== PF14_0444 Uncharacterized protein PF3D7_1446700 in Plasmodium falciparum [Q8IL06] ==

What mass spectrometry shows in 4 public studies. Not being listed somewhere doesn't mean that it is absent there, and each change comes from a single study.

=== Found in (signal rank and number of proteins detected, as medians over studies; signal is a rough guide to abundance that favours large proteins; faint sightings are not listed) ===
• gametocytes — no. 610 of 4300 (1 study)
• ookinetes — no. 630 of 1400 (1 study)
• cultured cells — no. 1100 of 3800 (2 studies, 940 to 1300)
• asexual blood stage (Plasmodium falciparum with Homo sapiens) — no. 4100 of 5900 (1 study)

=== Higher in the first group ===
• GID2 knockout vs wild type, in Plasmodium falciparum parasites in cultured human red blood cells, whole cell lysate: 2x (n=5)